Metabolites in spent culture supernatant of the mouse gut commensal Flavonifractor plautii

Flavonifractor plautii, a strictly anaerobic Gram-positive bacterium isolated from the mouse intestine, was grown anaerobically in brain heart infusion broth with added cysteine, sulfide, hemin, menadione and mucin until growth began to plateau. Cells were removed by centrifugation and the cell-free supernatant was extracted with methanol. Polar metabolites were then measured by hydrophilic-interaction LC-MS in negative ion mode against a library of about 150 standards.

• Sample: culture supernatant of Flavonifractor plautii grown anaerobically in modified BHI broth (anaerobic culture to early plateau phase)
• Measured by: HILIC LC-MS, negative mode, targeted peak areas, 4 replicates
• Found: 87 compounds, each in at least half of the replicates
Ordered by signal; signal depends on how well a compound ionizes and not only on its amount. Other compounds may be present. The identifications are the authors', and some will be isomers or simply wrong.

name	detected_in
Pyroglutamic acid	4/4
Hypoxanthine	4/4
Xanthine	4/4
Glutamic acid	4/4
Uracil	4/4
Threonine	4/4
Arginine	4/4
Histidine	4/4
Leucine	4/4
Methionine	4/4
Asparagine	4/4
Phenylalanine	4/4
Tyrosine	4/4
Serine	4/4
Tryptophan	4/4
Adenine	4/4
Glycerol 3-phosphate	4/4
Valine	4/4
Aspartic acid	4/4
Fumaric acid	4/4
N-Acetylleucine	4/4
Taurine	4/4
Glutamine	4/4
N-Acetylmethionine	4/4
Hippuric acid	4/4
Alanine	4/4
Nicotinic acid	4/4
Ketoleucine	4/4
N-Acetylalanine	4/4
3-Methyl-2-oxovaleric acid	4/4
N-Acetylphenylalanine	4/4
N-Acetylglutamic acid	4/4
Carnosine	4/4
Ornithine	4/4
Uric acid	4/4
Creatinine	4/4
N-Acetylasparagine	4/4
Creatine	4/4
N-Acetylcysteine	4/4
Proline	4/4
CMP	4/4
Orotic acid	4/4
Citrulline	4/4
Azelaic acid	4/4
N-Acetylaspartic acid	4/4
3-Hydroxybutyric acid	4/4
Pantothenic acid	4/4
2',3'-Cyclic CMP	4/4
Thymine	4/4
Allantoin	4/4
UMP	4/4
Pyrrole-2-carboxylic acid	4/4
Riboflavin	4/4
Cytidine	4/4
4-Hydroxybenzoic acid	4/4
Indoxyl sulfate	4/4
3-Hydroxybenzoic acid	4/4
N-Acetyltryptophan	4/4
Biotin	4/4
Galactose 1-phosphate	4/4
Shikimic acid	4/4
Cysteic acid	4/4
4-Guanidinobutanoic acid	4/4
Glucose 6-phosphate	3/4
Xanthosine	4/4
Glutathione	4/4
trans-4-Hydroxyproline	4/4
Dihydroorotic acid	4/4
6-Hydroxynicotinic acid	4/4
Glucosamine 6-phosphate	4/4
5-Hydroxylysine	4/4
Maleamic acid	4/4
Phosphoserine	4/4
10-Hydroxydecanoic acid	4/4
Ferulic acid	4/4
Pterin	4/4
Cysteine	4/4
Hypotaurine	4/4
12-Hydroxylauric acid	4/4
Aminoisobutyric acid	4/4
Indolepyruvic acid	4/4
Glucosaminic acid	4/4
Guanidoacetic acid	4/4
dTMP	3/4
Glycocholic acid	4/4
Deoxycytidine	4/4
S-Carboxymethyl-cysteine	2/4

The supernatant still holds much of the rich medium, so amino acids and nucleobases from the broth dominate alongside anything the bacterium releases. Pyroglutamic acid tops the list, but it forms readily from glutamine and glutamate during sample handling and ionization, so its level may not reflect bacterial production. Hypoxanthine and xanthine are also prominent.